**WD repeat domain 20 (Wdr20) in Rattus norvegicus [A0A0G2K2B7]**

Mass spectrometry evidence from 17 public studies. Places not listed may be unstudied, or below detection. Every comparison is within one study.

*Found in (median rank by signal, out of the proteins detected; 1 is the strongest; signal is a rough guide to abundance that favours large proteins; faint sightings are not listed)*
- glomerulus  #3100 of 6200 (1 study)
- kidney tubules  #3100 of 5900 (1 study)
- spinal cord  #3600 of 6700 (2 studies, 3200 to 4000)
- neurointermediate lobe of pituitary  #3800 of 7400 (2 studies, 3500 to 4000)
- hippocampus  #4100 of 8500 (2 studies, 3700 to 4500)
- liver  #3600 of 5900 (2 studies, 2700 to 4500)
- trigeminal ganglion  #3300 of 4800 (1 study)
- kidney  #4200 of 7600 (2 studies, 3800 to 4600)
- INS-1E cells  #4900 of 10000 (1 study)
- frontal cortex  #3800 of 5800 (2 studies, 3400 to 4300)
- cardiomyocytes  #3800 of 5500 (1 study)
- heart  #4200 of 6700 (1 study)

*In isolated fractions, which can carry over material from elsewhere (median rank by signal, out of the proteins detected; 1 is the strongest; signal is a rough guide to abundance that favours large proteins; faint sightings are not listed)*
- INS-1E cells, nucleus  #2800 of 9300 (1 study)

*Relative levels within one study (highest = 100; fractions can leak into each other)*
- fractions of INS-1E cells: nucleus 100, membranes 63, whole 38, cytoplasm 10

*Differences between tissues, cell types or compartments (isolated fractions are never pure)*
- Rattus norvegicus INS-1E cells; cytoplasm vs total lysate: 4.5× lower (n=3)
- Rattus norvegicus INS-1E cells; nucleus vs total lysate: 2.5× higher (n=3)

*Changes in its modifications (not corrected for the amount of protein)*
- S445 phosphorylation (D3ZVJ9): differentiated rat L6 myotubes; hyperosmotic stress vs untreated: 1.9× lower (n=3)